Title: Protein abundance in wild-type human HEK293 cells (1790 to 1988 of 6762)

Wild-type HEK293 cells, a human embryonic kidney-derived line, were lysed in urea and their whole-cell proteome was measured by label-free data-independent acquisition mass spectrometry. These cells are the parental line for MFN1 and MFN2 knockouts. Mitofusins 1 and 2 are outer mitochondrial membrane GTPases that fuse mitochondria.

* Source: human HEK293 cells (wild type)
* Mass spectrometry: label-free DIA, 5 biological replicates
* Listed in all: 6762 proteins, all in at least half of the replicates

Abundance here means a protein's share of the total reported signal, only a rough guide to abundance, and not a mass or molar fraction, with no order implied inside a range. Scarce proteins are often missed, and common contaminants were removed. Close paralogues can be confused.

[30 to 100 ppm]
{"gene": "AARS2", "description": "Alanine--tRNA ligase, mitochondrial"}
{"gene": "ACAD9", "description": "Complex I assembly factor ACAD9, mitochondrial"}
{"gene": "ADH5", "description": "Alcohol dehydrogenase class-3"}
{"gene": "AHNAK", "description": "Neuroblast differentiation-associated protein AHNAK"}
{"gene": "AIP", "description": "AH receptor-interacting protein"}
{"gene": "AK1", "description": "Adenylate kinase isoenzyme 1"}
{"gene": "AK3", "description": "GTP:AMP phosphotransferase AK3, mitochondrial"}
{"gene": "AK4", "description": "Adenylate kinase 4, mitochondrial"}
{"gene": "AKAP12", "description": "A-kinase anchor protein 12"}
{"gene": "AKAP8", "description": "A-kinase anchor protein 8"}
{"gene": "ALDH4A1", "description": "Delta-1-pyrroline-5-carboxylate dehydrogenase, mitochondrial"}
{"gene": "ARHGEF1", "description": "Rho guanine nucleotide exchange factor 1"}
{"gene": "ARIH1", "description": "E3 ubiquitin-protein ligase ARIH1"}
{"gene": "ARL6IP1", "description": "ADP-ribosylation factor-like protein 6-interacting protein 1"}
{"gene": "ARL8A", "description": "ADP-ribosylation factor-like protein 8A"}
{"gene": "ARL8B", "description": "ADP-ribosylation factor-like protein 8B"}
{"gene": "ASF1B", "description": "Histone chaperone ASF1B"}
{"gene": "ASPSCR1", "description": "Tether containing UBX domain for GLUT4"}
{"gene": "ATP5MJ", "description": "ATP synthase F(0) complex subunit j, mitochondrial"}
{"gene": "ATP6AP1", "description": "V-type proton ATPase subunit S1"}
{"gene": "ATP6V0D1", "description": "V-type proton ATPase subunit d 1"}
{"gene": "ATP6V1E1", "description": "V-type proton ATPase subunit E 1"}
{"gene": "BBX", "description": "HMG box transcription factor BBX"}
{"gene": "BID", "description": "BH3-interacting domain death agonist"}
{"gene": "CARM1", "description": "Histone-arginine methyltransferase CARM1"}
{"gene": "CAT", "description": "Catalase"}
{"gene": "CCDC134", "description": "Coiled-coil domain-containing protein 134"}
{"gene": "CD276", "description": "CD276 antigen"}
{"gene": "CD47", "description": "Leukocyte surface antigen CD47"}
{"gene": "CD9", "description": "CD9 antigen"}
{"gene": "CDIPT", "description": "CDP-diacylglycerol--inositol 3-phosphatidyltransferase"}
{"gene": "CDK11B", "description": "Cyclin-dependent kinase 11B"}
{"gene": "CDK2AP1", "description": "Cyclin-dependent kinase 2-associated protein 1"}
{"gene": "CELF2", "description": "CUGBP Elav-like family member 2"}
{"gene": "CHAF1A", "description": "Chromatin assembly factor 1 subunit A"}
{"gene": "CHMP1A", "description": "Charged multivesicular body protein 1a"}
{"gene": "CIAO2B", "description": "Cytosolic iron-sulfur assembly component 2B"}
{"gene": "CKAP5", "description": "Cytoskeleton-associated protein 5"}
{"gene": "CLINT1", "description": "Clathrin interactor 1"}
{"gene": "CLPB", "description": "Mitochondrial disaggregase"}
{"gene": "CMBL", "description": "Carboxymethylenebutenolidase homolog"}
{"gene": "CNN2", "description": "Calponin-2"}
{"gene": "CNOT1", "description": "CCR4-NOT transcription complex subunit 1"}
{"gene": "COPG2", "description": "Coatomer subunit gamma-2"}
{"gene": "CPSF2", "description": "Cleavage and polyadenylation specificity factor subunit 2"}
{"gene": "CRNKL1", "description": "Crooked neck-like protein 1"}
{"gene": "CTNND1", "description": "Catenin delta-1"}
{"gene": "CZIB", "description": "CXXC motif containing zinc binding protein"}
{"gene": "DCTN3", "description": "Dynactin subunit 3"}
{"gene": "DDX19A", "description": "ATP-dependent RNA helicase DDX19A"}
{"gene": "DDX56", "description": "Probable ATP-dependent RNA helicase DDX56"}
{"gene": "DHPS", "description": "Deoxyhypusine synthase"}
{"gene": "DNAAF5", "description": "Dynein axonemal assembly factor 5"}
{"gene": "DNTTIP2", "description": "Deoxynucleotidyltransferase terminal-interacting protein 2"}
{"gene": "DPM1", "description": "Dolichol-phosphate mannosyltransferase subunit 1"}
{"gene": "DPP3", "description": "Dipeptidyl peptidase 3"}
{"gene": "DPYSL5", "description": "Dihydropyrimidinase-related protein 5"}
{"gene": "DRG2", "description": "Developmentally-regulated GTP-binding protein 2"}
{"gene": "EED", "description": "Polycomb protein EED"}
{"gene": "EIF2B3", "description": "Translation initiation factor eIF2B subunit gamma"}
{"gene": "EIF3J", "description": "Eukaryotic translation initiation factor 3 subunit J"}
{"gene": "EMC7", "description": "Endoplasmic reticulum membrane protein complex subunit 7"}
{"gene": "EMC8", "description": "ER membrane protein complex subunit 8"}
{"gene": "ENO2", "description": "Gamma-enolase"}
{"gene": "ENSA", "description": "Alpha-endosulfine"}
{"gene": "ENY2", "description": "Transcription and mRNA export factor ENY2"}
{"gene": "EXOSC3", "description": "Exosome complex component RRP40"}
{"gene": "EXOSC8", "description": "Exosome complex component RRP43"}
{"gene": "FDX1", "description": "Adrenodoxin, mitochondrial"}
{"gene": "FHL3", "description": "Four and a half LIM domains protein 3"}
{"gene": "G3BP2", "description": "Ras GTPase-activating protein-binding protein 2"}
{"gene": "GAA", "description": "Lysosomal alpha-glucosidase"}
{"gene": "GCDH", "description": "Glutaryl-CoA dehydrogenase, mitochondrial"}
{"gene": "GEMIN6", "description": "Gem-associated protein 6"}
{"gene": "GGCX", "description": "Vitamin K-dependent gamma-carboxylase"}
{"gene": "GLRX", "description": "Glutaredoxin-1"}
{"gene": "GLS", "description": "Glutaminase kidney isoform, mitochondrial"}
{"gene": "GLS2", "description": "Glutaminase liver isoform, mitochondrial"}
{"gene": "GNL2", "description": "Nucleolar GTP-binding protein 2"}
{"gene": "GNS", "description": "N-acetylglucosamine-6-sulfatase"}
{"gene": "GPATCH4", "description": "G patch domain-containing protein 4"}
{"gene": "GPX1", "description": "Glutathione peroxidase 1"}
{"gene": "HARS2", "description": "Histidine--tRNA ligase, mitochondrial"}
{"gene": "HDAC1", "description": "Histone deacetylase 1"}
{"gene": "HDDC2", "description": "5'-deoxynucleotidase HDDC2"}
{"gene": "HEBP2", "description": "Heme-binding protein 2"}
{"gene": "HELLS", "description": "Lymphoid-specific helicase"}
{"gene": "HMGA1", "description": "High mobility group protein HMG-I/HMG-Y"}
{"gene": "HMGN1", "description": "Non-histone chromosomal protein HMG-14"}
{"gene": "IGF2R", "description": "Cation-independent mannose-6-phosphate receptor"}
{"gene": "ILVBL", "description": "2-hydroxyacyl-CoA lyase 2"}
{"gene": "IRF2BP2", "description": "Interferon regulatory factor 2-binding protein 2"}
{"gene": "IWS1", "description": "Protein IWS1 homolog"}
{"gene": "KIF11", "description": "Kinesin-like protein KIF11"}
{"gene": "L3MBTL3", "description": "Lethal(3)malignant brain tumor-like protein 3"}
{"gene": "LAMB1", "description": "Laminin subunit beta-1"}
{"gene": "LAMTOR1", "description": "Ragulator complex protein LAMTOR1"}
{"gene": "LLGL1", "description": "Lethal(2) giant larvae protein homolog 1"}
{"gene": "LPCAT1", "description": "Lysophosphatidylcholine acyltransferase 1"}
{"gene": "LUC7L3", "description": "Luc7-like protein 3"}
{"gene": "MACROD1", "description": "ADP-ribose glycohydrolase MACROD1"}
{"gene": "MARK2", "description": "Serine/threonine-protein kinase MARK2"}
{"gene": "MCMBP", "description": "Mini-chromosome maintenance complex-binding protein"}
{"gene": "MFAP1", "description": "Microfibrillar-associated protein 1"}
{"gene": "MMS19", "description": "MMS19 nucleotide excision repair protein homolog"}
{"gene": "MMTAG2", "description": "Multiple myeloma tumor-associated protein 2"}
{"gene": "MRI1", "description": "Methylthioribose-1-phosphate isomerase"}
{"gene": "MRPL23", "description": "Large ribosomal subunit protein uL23m"}
{"gene": "MRPL43", "description": "Large ribosomal subunit protein mL43"}
{"gene": "MRPL47", "description": "Large ribosomal subunit protein uL29m"}
{"gene": "MRPL58", "description": "Large ribosomal subunit protein mL62"}
{"gene": "MRPS10", "description": "Small ribosomal subunit protein uS10m"}
{"gene": "MRPS14", "description": "Small ribosomal subunit protein uS14m"}
{"gene": "MRPS35", "description": "Small ribosomal subunit protein mS35"}
{"gene": "MRPS9", "description": "Small ribosomal subunit protein uS9m"}
{"gene": "MRRF", "description": "Ribosome-recycling factor, mitochondrial"}
{"gene": "MTCH1", "description": "Mitochondrial carrier homolog 1"}
{"gene": "MYO18A", "description": "Unconventional myosin-XVIIIa"}
{"gene": "NAPA", "description": "Alpha-soluble NSF attachment protein"}
{"gene": "NCAPD2", "description": "Condensin complex subunit 1"}
{"gene": "NCSTN", "description": "Nicastrin"}
{"gene": "NDUFA11", "description": "NADH dehydrogenase [ubiquinone] 1 alpha subcomplex subunit 11"}
{"gene": "NDUFB8", "description": "NADH dehydrogenase [ubiquinone] 1 beta subcomplex subunit 8, mitochondrial"}
{"gene": "NDUFS7", "description": "NADH dehydrogenase [ubiquinone] iron-sulfur protein 7, mitochondrial"}
{"gene": "NME3", "description": "Nucleoside diphosphate kinase 3"}
{"gene": "NOSIP", "description": "Nitric oxide synthase-interacting protein"}
{"gene": "NPLOC4", "description": "Nuclear protein localization protein 4 homolog"}
{"gene": "NSMCE3", "description": "Non-structural maintenance of chromosomes element 3 homolog"}
{"gene": "NUDT3", "description": "Diphosphoinositol polyphosphate phosphohydrolase 1"}
{"gene": "NUDT4", "description": "Diphosphoinositol polyphosphate phosphohydrolase 2"}
{"gene": "NUP153", "description": "Nuclear pore complex protein Nup153"}
{"gene": "NUP160", "description": "Nuclear pore complex protein Nup160"}
{"gene": "NUP58", "description": "Nucleoporin p58/p45"}
{"gene": "NXF1", "description": "Nuclear RNA export factor 1"}
{"gene": "OXA1L", "description": "Mitochondrial inner membrane protein OXA1L"}
{"gene": "PAK1", "description": "Serine/threonine-protein kinase PAK 1"}
{"gene": "PAK1IP1", "description": "p21-activated protein kinase-interacting protein 1"}
{"gene": "PFDN4", "description": "Prefoldin subunit 4"}
{"gene": "PFKL", "description": "ATP-dependent 6-phosphofructokinase, liver type"}
{"gene": "PGM1", "description": "Phosphoglucomutase-1"}
{"gene": "PGM2", "description": "Phosphopentomutase"}
{"gene": "PM20D2", "description": "Xaa-Arg dipeptidase"}
{"gene": "PNO1", "description": "RNA-binding protein PNO1"}
{"gene": "POGZ", "description": "Pogo transposable element with ZNF domain"}
{"gene": "POLD2", "description": "DNA polymerase delta subunit 2"}
{"gene": "PPHLN1", "description": "Periphilin-1"}
{"gene": "PPME1", "description": "Protein phosphatase methylesterase 1"}
{"gene": "PPP1R10", "description": "Serine/threonine-protein phosphatase 1 regulatory subunit 10"}
{"gene": "PSMG1", "description": "Proteasome assembly chaperone 1"}
{"gene": "PYGL", "description": "Glycogen phosphorylase, liver form"}
{"gene": "RAD23A", "description": "UV excision repair protein RAD23 homolog A"}
{"gene": "RIF1", "description": "Telomere-associated protein RIF1"}
{"gene": "RMDN3", "description": "Regulator of microtubule dynamics protein 3"}
{"gene": "RNASEH2C", "description": "Ribonuclease H2 subunit C"}
{"gene": "RPL37", "description": "Large ribosomal subunit protein eL37"}
{"gene": "RRBP1", "description": "Ribosome-binding protein 1"}
{"gene": "RRM2", "description": "Ribonucleoside-diphosphate reductase subunit M2"}
{"gene": "RSL24D1", "description": "Probable ribosome biogenesis protein RLP24"}
{"gene": "SAMHD1", "description": "Deoxynucleoside triphosphate triphosphohydrolase SAMHD1"}
{"gene": "SART1", "description": "U4/U6.U5 tri-snRNP-associated protein 1"}
{"gene": "SCARB1", "description": "Scavenger receptor class B member 1"}
{"gene": "SDE2", "description": "Splicing regulator SDE2"}
{"gene": "SEC31A", "description": "Protein transport protein Sec31A"}
{"gene": "SENP3", "description": "Sentrin-specific protease 3"}
{"gene": "SH3BGRL3", "description": "SH3 domain-binding glutamic acid-rich-like protein 3"}
{"gene": "SH3GLB2", "description": "Endophilin-B2"}
{"gene": "SLC2A1", "description": "Solute carrier family 2, facilitated glucose transporter member 1"}
{"gene": "SLC35A4", "description": "SLC35A4 upstream open reading frame protein"}
{"gene": "SMARCA4", "description": "SWI/SNF-related matrix-associated actin-dependent regulator of chromatin subfamily A member 4"}
{"gene": "SMARCC2", "description": "SWI/SNF complex subunit SMARCC2"}
{"gene": "SMS", "description": "Spermine synthase"}
{"gene": "SPART", "description": "Spartin"}
{"gene": "SPCS2", "description": "Signal peptidase complex subunit 2"}
{"gene": "SRPRB", "description": "Signal recognition particle receptor subunit beta"}
{"gene": "SUPV3L1", "description": "ATP-dependent RNA helicase SUPV3L1, mitochondrial"}
{"gene": "SYAP1", "description": "Synapse-associated protein 1"}
{"gene": "TAPBP", "description": "Tapasin"}
{"gene": "TARS3", "description": "Threonine--tRNA ligase 2, cytoplasmic"}
{"gene": "TBC1D15", "description": "TBC1 domain family member 15"}
{"gene": "TBCE", "description": "Tubulin-specific chaperone E"}
{"gene": "TBRG4", "description": "FAST kinase domain-containing protein 4"}
{"gene": "TFG", "description": "Protein TFG"}
{"gene": "TM9SF2", "description": "Transmembrane 9 superfamily member 2"}
{"gene": "TMT1A", "description": "Thiol S-methyltransferase TMT1A"}
{"gene": "TOP2B", "description": "DNA topoisomerase 2-beta"}
{"gene": "TRIP13", "description": "Pachytene checkpoint protein 2 homolog"}
{"gene": "TRIP6", "description": "Thyroid receptor-interacting protein 6"}
{"gene": "UBR7", "description": "Putative E3 ubiquitin-protein ligase UBR7"}
{"gene": "UCHL3", "description": "Ubiquitin carboxyl-terminal hydrolase isozyme L3"}
{"gene": "VAMP8", "description": "Vesicle-associated membrane protein 8"}
{"gene": "VPS25", "description": "Vacuolar protein-sorting-associated protein 25"}
{"gene": "VPS4A", "description": "Vacuolar protein sorting-associated protein 4A"}
{"gene": "WDR11", "description": "WD repeat-containing protein 11"}
{"gene": "XPO7", "description": "Exportin-7"}
{"gene": "YLPM1", "description": "YLP motif-containing protein 1"}
{"gene": "YTHDF2", "description": "YTH domain-containing family protein 2"}
{"gene": "ZC3H11A", "description": "Zinc finger CCCH domain-containing protein 11A"}
{"gene": "ZNRD2", "description": "Protein ZNRD2"}
{"gene": "ZYX", "description": "Zyxin"}